## TG 15:0_17:0_17:1

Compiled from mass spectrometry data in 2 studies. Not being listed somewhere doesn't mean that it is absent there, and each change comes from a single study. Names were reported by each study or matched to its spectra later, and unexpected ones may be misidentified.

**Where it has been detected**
  HCT116 spheroids (Homo sapiens) [1 study]
  HT-29 spheroids (Homo sapiens) [1 study]

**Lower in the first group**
  pansteatitis vs healthy, in males [adipose tissue of wild-caught male Mozambique tilapia from Loskop Dam]: 3.1x (n=9)